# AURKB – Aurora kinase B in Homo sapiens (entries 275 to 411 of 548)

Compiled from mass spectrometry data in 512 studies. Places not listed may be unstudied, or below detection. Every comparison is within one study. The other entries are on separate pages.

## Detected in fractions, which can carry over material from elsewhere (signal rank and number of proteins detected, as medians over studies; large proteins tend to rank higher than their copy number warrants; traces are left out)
- MOLM-14 cells, extracellular vesicles  #520 of 2800 (1 study)
- HEK293 cells, Sarkosyl-soluble fraction  #610 of 3300 (1 study)
- KE-37 cells, centrosomes  #610 of 3000 (1 study)
- U2OS cells, chromatin  #740 of 3600 (2 studies, 660 to 820)
- HEK293 cells, chromatin  #850 of 4500 (1 study)
- HEK293F cells, nucleus  #920 of 5100 (1 study)
- KBM-7 cells, chromatin  #940 of 3200 (1 study)
- naive pluripotent stem cells, chromatin  #1400 of 5600 (1 study)
- MDA-MB-231 cells, nucleus  #1400 of 4600 (1 study)
- RPE1 cells, chromatin  #1400 of 4600 (1 study)

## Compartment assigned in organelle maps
- nucleus  U2OS cells, NCI-H2009 cells, Flp-In 293 cells, HEK293 cells, CFBE41o- cells

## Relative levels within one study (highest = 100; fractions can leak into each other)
- esophagus cancer cell lines 100, bone cancer cell lines 96, upper aerodigestive tract cancer cell lines 89, endometrium cancer cell lines 83, down to kidney cancer cell lines 34
- HCC1954 cells 100, BT-549 cells 89, HCC1569 cells 79, HCC70 cells 77, down to SK-BR-3 cells 44
- SUM149PT cells 100, CAL-51 cells 72, HCC1143 cells 69, BT-20 cells 65, down to HCC1419 cells 35
- induced pluripotent stem cells 100, embryoid bodies 91, foreskin fibroblasts 22
- induced pluripotent stem cells 100, HT-29 cells 56, RKO cells 50
- embryonic stem cells 100, embryoid bodies 66, foreskin fibroblasts 57
- KOPN-8 cells cell surface 100, SEM cells cell surface 69, BEL-1 cells cell surface 50, REH cells cell surface 48, down to EBV B lymphoblastoid cells cell surface 27
- RS4;11 cells 100, UT-7 cells 83, ML-2 cells 82, SKM-1 cells 81, down to ME-1 cells 22
- SU.86.86 cells 100, KYSE-270 cells 68, COR-L24 cells 50, TT cells 25
- induced pluripotent stem cells 100
- Jurkat cells 100, HEK293T cells 100, CAL-33 cells 63, SK-N-AS cells 27
- HEK293T cells 100, HCT116 cells 81, U2OS cells 57, RPE1 cells 54
- HuH-6 cells 100, PH5CH hepatocytes 89, HLF cells 87, Huh7 cells 82, down to SNU-387 cells 18
- BLM cells 100, NCI-H2030 cells 73, K562 cells 67, NCI-H1975 cells 66, down to MCF7 cells 26
- MIA PaCa-2 cells 100, HPAC cells 56, PANC-1 cells 45, SW1990 cells 39, down to Panc 10.05 cells 31
- Jurkat cells 100, MCF7 cells 62, K562 cells 60, U2OS cells 51, down to LNCaP cells 3
- Huh-6 cells 100, PH5CH cells 88, PH5CM-LTb1 cells 87, HLF cells 86, down to SNU-387 cells 18
- GIN31 cells 100, GIN8 cells 93, GIN28 cells 62, astrocytes 33
- fractions of neural stem cells: nucleus 100, whole 21, cytosol 17
- fractions of MDA-MB-231 cells: blebbisomes 100, motile vesicles 92, large extracellular vesicles 57, small extracellular vesicles 38

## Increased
- primary B cells isolated from human peripheral blood and cultured | EBV infection (4 days) vs uninfected | 41-fold (n=3)
- primary B cells isolated from human peripheral blood and cultured | EBV infection (7 days) vs uninfected | 26-fold (n=3)
- primary B cells isolated from human peripheral blood and cultured | EBV infection (14 days) vs uninfected | 25-fold (n=3)
- primary B cells isolated from human peripheral blood and cultured | EBV infection (28 days) vs uninfected | 21-fold (n=3)
- primary human brain microvascular endothelial cells grown in culture | 50 µM morphine (24 h) vs untreated | 1.7-fold (n=3)
- human clear cell renal cell carcinoma (ccRCC) cell line cells | STBD1 siRNA knockdown vs control siRNA | 1.8-fold (n=3)
- FACS-sorted erythroid cells from in vitro differentiation of human CD34+ hematopoietic stem and progenitor cells | polychromatophilic stage vs late basophilic stage | 1.5-fold (n=4)
- human fibroblast cells | Sendai virus (8 h) vs uninfected | 1.3-fold (n=2)
- human HCT116 colorectal cancer cells | BRG1 knockout after 8 months vs early time point | 1.4-fold (n=2)
- urea-soluble insoluble fraction of human HEK293 cells transfected with huntingtin exon 1 constructs | Httex1 72Q-GFP vs GFP alone | 4.2-fold (n=3)
- mitochondria isolated from human HEK293 cells | MG132 vs untreated, in wild type | 2.3-fold (n=3)
- human HEK293T cells | MLN4924 (2 µM, 24 h) vs DMSO | 1.7-fold (n=3)
- human HEK293T cells | chronic heat stress 39 °C for 1 day vs 37 °C, wild type | 2.9-fold (n=3)
- human HEK293T cells | chronic heat stress 39 °C for 1 day vs 37 °C, Hsp90α knockout | 1.7-fold (n=3)
- human HEK293T cells | MG132 vs DMSO in complete medium | 1.6-fold (n=4)
- human HEK293T cells | MLN4924 vs DMSO in complete medium | 3.3-fold (n=4)
- human HEK293T cells | MG132 vs DMSO in cysteine-free medium | 2.5-fold (n=4)
- human HEK293T cells | MLN4924 vs DMSO in cysteine-free medium | 2.9-fold (n=4)
- human HFF-1 foreskin fibroblasts | HCMV infection (48 h) vs mock, in ZAP knockout cells | quantified only in KO HCMV 48h (n=4)
- human HFF-1 foreskin fibroblasts | HCMV infection (72 h) vs mock, in ZAP knockout cells | quantified only in KO HCMV 72h (n=4)
- human HFFF-TERT fibroblasts | MG132 (from 2 h after infection) vs no MG132, in vaccinia virus infection at 12 h | 1.3-fold (n=3)
- human HT-1080 cells | NCGC-6782 (1 µM, 24 h) vs DMSO | 2.2-fold (n=4)
- human hTERT-RPE-1 cells synchronised with palbociclib | 6 h (S phase) vs 0 h after release from palbociclib arrest | 1.9-fold (n=2)
- human hTERT-RPE-1 cells synchronised with palbociclib | 10 h (G2) vs 0 h after release from palbociclib arrest | 3.5-fold (n=2)
- human hTERT-RPE-1 cells synchronised with palbociclib | 15 h (M/early G1) vs 0 h after release from palbociclib arrest | 4.5-fold (n=2)
- day-12 induced neurons derived from human H9 embryonic stem cells | FAM134A/B/C, TEX264 and CCPG1 quintuple knockout vs wild type | 1.5-fold (n=3)
- day-12 induced neurons derived from human H9 embryonic stem cells | CCPG1 loss added to FAM134A/B/C and TEX264 quadruple knockout (quintuple vs quadruple knockout) | 1.4-fold (n=3)
- day-12 induced neurons derived from human H9 embryonic stem cells | ATG12 knockout vs wild type | 1.5-fold (n=3)
- human induced pluripotent stem cells 201B7 vs human dermal fibroblasts HDF1388 in culture | iPSC 201B7 vs parental dermal fibroblasts | 18-fold (n=3)
- human induced pluripotent stem cells differentiated into keratinocytes in culture | passage 0 vs day 17 of differentiation | 1.5-fold (n=5)
- human Jurkat T cells | activation for 6 h vs unstimulated | 1.5-fold (n=3)
- human K029A melanoma cells | pitavastatin plus GGPP vs pitavastatin alone, in BRAF-inhibitor resistant cells | 1.9-fold (n=3)
- early-stage non-small cell lung cancer tumours | squamous cell carcinoma vs adenocarcinoma | 1.6-fold (n=32)
- early-stage non-small cell lung cancer tumours | large cell carcinoma vs adenocarcinoma | 1.8-fold (n=22)
- early-stage non-small cell lung cancer tumours | large cell neuroendocrine carcinoma vs adenocarcinoma | 2.7-fold (n=10)
- human MDA-MB-231 triple-negative breast cancer cells | cisplatin-resistant vs cisplatin-sensitive | 2.5-fold (n=3)
- human MDA-MB-231 breast cancer cells | CX-5461 (18 h) vs untreated | 1.8-fold (n=5)
- human MDA-MB-231 triple-negative breast cancer cells | TR-57 (150 nM, 48 h) vs DMSO vehicle | 2.5-fold (n=11)
- human MDA-MB-468 breast cancer cells | CD44 siRNA knockdown vs control | 1.4-fold (n=3)
- human MEL202 uveal melanoma cells with SF3B1 R625G mutation | talazoparib (50 nM, 48 h) vs DMSO | 1.7-fold (n=3)
- human OV231 ovarian cancer cells | wheldone (1 µM, 24 h) vs DMSO | 1.7-fold (n=3)
- human OVCAR3 ovarian cancer cells | wheldone (1 µM, 24 h) vs DMSO | 2.3-fold (n=3)
- human PaTu-8902 pancreatic cancer cells | 5 uM brequinar (24 h) vs DMSO | 1.4-fold (n=3)
- human PaTu-8902 pancreatic cancer cells | 500 nM brequinar (7 days) vs DMSO | 1.6-fold (n=3)
- human PaTu-8902 pancreatic cancer cells | 5 uM brequinar (7 days) vs DMSO | 1.5-fold (n=3)
- human PC3 prostate cancer cells vs human RWPE-1 benign prostate epithelial cells | PC3 prostate cancer cells vs benign RWPE-1 cells, both in MEM | 1.8-fold (n=3)
- neurons differentiated from human pluripotent stem cells | fragile X syndrome vs control | quantified only in FXS (n=4)
- human PSN1 pancreatic cancer cells | JNJ-64619178 plus indisulam (96 h) vs DMSO | 1.7-fold (n=8)
- human RD embryonal rhabdomyosarcoma cells | STAU1 knockdown vs control | 1.7-fold (n=3)
- human RWPE-1 benign prostate epithelial cells | KSFM vs MEM culture medium in RWPE-1 cells | 1.7-fold (n=3)
- human SK-N-BE2 neuroblastoma cells | VZV infection (30 h) vs uninfected | 1.7-fold (n=4)
- human SW620 colorectal cancer cells | oxaliplatin vs untreated, both with scramble siRNA | 4.7-fold (n=3)
- human SW620 colorectal cancer cells | oxaliplatin vs untreated, both with OGT knockdown | 2.3-fold (n=3)
- human SW620 colorectal adenocarcinoma cells expressing HLA-A*03:01 | chemotherapy vs DMSO | 1.6-fold (n=3)
- human U251 glioblastoma cells | 10 µM ALGERNON (72 h) vs untreated | 1.7-fold (n=3)
- human U251 glioblastoma cells under continuous temozolomide treatment | temozolomide for 6 days vs untreated | 1.6-fold (n=5)
- human U251 glioblastoma cells under continuous temozolomide treatment | temozolomide for 21 days vs untreated | 1.5-fold (n=5)
- human U-2 OS osteosarcoma cells | CPSF6 knockdown vs non-silencing control, both at 32 °C | 2.5-fold (n=4)
- human U-2 OS osteosarcoma cells | 32 °C vs 37 °C in CPSF6 knockdown cells | 2.5-fold (n=4)

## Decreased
- human 1BR3-hTERT immortalized fibroblasts | 6 Gy irradiation (48 h) vs untreated, in PBRM1 knockout cells | 3.2-fold (n=2)
- human 22Rv1 prostate cancer cells | PeS-9 (4 µM, 48 h) vs DMSO vehicle | 3-fold (n=3)
- human A375 melanoma cells | vemurafenib (24 h) vs untreated | 1.9-fold (n=3)
- human A375 melanoma cells | riboflavin-deficient vs 1 µM riboflavin medium, 144 h | 3.9-fold (n=5)
- human A431 epidermoid carcinoma cells | gefitinib (24 h) vs untreated, both with control siRNA | 1.4-fold (n=3)
- human A431 epidermoid carcinoma cells | gefitinib (48 h) vs untreated, both with control siRNA | 1.9-fold (n=3)
- human A549 cells | PR8 virus with NS1 F103/M106 infection vs mock | 2-fold (n=6)
- human A549 lung adenocarcinoma cells pre-treated with interferon alpha | RTCB knockout vs non-targeting control, both pre-treated with interferon alpha | 2.2-fold (n=4)
- human A549 cells | influenza A virus infection (18 h) vs mock | 1.6-fold (n=3)
- human A549 lung carcinoma cells | cisplatin vs dimethylformamide vehicle | 2.7-fold (n=5)
- human A549-ACE2 cells | tubercidin vs DMSO, SARS-CoV infected | 2.1-fold (n=4)
- human A549-ACE2 cells | tubercidin vs DMSO, SARS-CoV-2 infected | 2-fold (n=4)
- human A673 Ewing sarcoma cells with doxycycline-inducible EWSR1-FLI1 shRNA | doxycycline-induced EWSR1-FLI1 knockdown vs untreated | 2.4-fold (n=3)
- differentiated polarized monolayers of human ARPE-19 cells | LPS (24 h) vs untreated | 2-fold (n=3)
- human BT474 breast cancer cells | 20 µM E2 vs untreated | 3.9-fold (n=4)
- human Calu-3 cells | SARS-CoV-2 infection (24 h) vs mock | 1.3-fold (n=3)
- human CD4+ T cells infected in vitro with wild-type HIV-1 | tazemetostat vs DMSO, wild-type HIV-1 infection | 1.8-fold (n=6)
- human cerebral organoids derived from stem cells | day 43 vs day 0 of differentiation | 1.8-fold (n=4)
- human cerebral organoids derived from stem cells | day 70 vs day 0 of differentiation | 3.5-fold (n=4)
- human cerebral organoids derived from stem cells | day 120 vs day 0 of differentiation | 4.7-fold (n=4)
- human CHLA-25 Ewing sarcoma cells with doxycycline-inducible EWSR1-ERG shRNA | doxycycline-induced EWSR1-ERG knockdown vs untreated | 1.5-fold (n=3)
- primary human intrahepatic cholangiocytes grown in culture | 3 µM Compound X (18 h) vs DMSO vehicle | 2-fold (n=3)
- differentiated epithelial cells of human colon organoids grown in vitro vs stem cells of human colon organoids grown in vitro | differentiated cells vs stem cells | 1.7-fold (n=3)
- 10-week cortical organoids differentiated from human induced pluripotent stem cells vs human induced pluripotent stem cells (UCLiOO017-A-1 line) | cortical organoids (IDMA medium) vs undifferentiated iPSCs | quantified only in iPSC (n=3)
- human neural stem cells differentiated in culture for 14 days vs human neural stem cells in culture | 14 days of differentiation (PBS) vs undifferentiated | 2.2-fold (n=3)
- human DU145 prostate cancer cells | GC7 vs untreated | 1.8-fold (n=3)
- embryoid bodies differentiated from human H9 embryonic stem cells vs human H9 embryonic stem cells | embryoid body differentiation vs undifferentiated stem cells | 1.5-fold (n=3)
- embryoid bodies differentiated from human HS980 embryonic stem cells vs human HS980 embryonic stem cells | embryoid body differentiation vs undifferentiated stem cells | 1.6-fold (n=3)
- FACS-sorted erythroid cells from in vitro differentiation of human CD34+ hematopoietic stem and progenitor cells | orthochromatic stage vs polychromatophilic stage | 3-fold (n=4)
- human EW-1 Ewing sarcoma cells with doxycycline-inducible EWSR1-FLI1 shRNA | doxycycline-induced EWSR1-FLI1 knockdown vs untreated | 1.9-fold (n=3)
- human EW-22 Ewing sarcoma cells with doxycycline-inducible EWSR1-FLI1 shRNA | doxycycline-induced EWSR1-FLI1 knockdown vs untreated | 3-fold (n=3)
- human EW-7 Ewing sarcoma cells with doxycycline-inducible EWSR1-FLI1 shRNA | doxycycline-induced EWSR1-FLI1 knockdown vs untreated | 1.6-fold (n=3)
- patient-derived GNS166 glioma stem cells cultured as adherent neural stem cell cultures | 5 µM FRB44 vs untreated | 4.1-fold (n=4)
- patient-derived GNS166 glioma stem cells cultured as adherent neural stem cell cultures | 5 µM FRB56 vs untreated | 5.5-fold (n=4)
- human HAP1 cells | IFNα2a vs untreated, in USP18 knockout | quantified only in KO (n=3)
- human HCC827 lung adenocarcinoma cells | gefitinib-resistant HCC827/GR vs parental HCC827 | 4.3-fold (n=3)
- human HCCLM3 hepatocellular carcinoma cells | TGFB1 (10 ng/mL, 48 h) vs untreated | 4.2-fold (n=3)
- human HEK293 cells | MRPS27 knockout vs wild type | 1.5-fold (n=4)
- human HEK293 cells | BI03058451 (1 µM, 24 h) vs DMSO | 1.9-fold (n=3)
- human HEK293 cells | cycloheximide (100 µg/ml, 24 h) vs DMSO | 1.9-fold (n=3)
- human HEK293 cells | CC-885 (1 µM, 24 h) vs DMSO | 1.7-fold (n=3)
- human HEK293T cells | 10-fold excess cysteine vs complete medium (24 h) | 1.6-fold (n=4)
- human HEK293T cells | MARCHF6 knockout vs non-targeting control | 1.3-fold (n=3)
- human HT-1080 fibrosarcoma cells | miR-940 overexpression vs control pre-miR transfection | quantified only in control miR (n=4)
- human HT29 colorectal cancer cells | PHD2 and GSTP1 double knockout vs control | 2.7-fold (n=3)
- human Huh7.5 hepatoma cells transduced with lentivirus | Zika virus infection vs mock, in empty-vector control cells | quantified only in control mock (n=4)
- NP-40-insoluble fraction of human IMR90 lung fibroblasts | replicative senescent vs proliferative | 2.7-fold (n=4)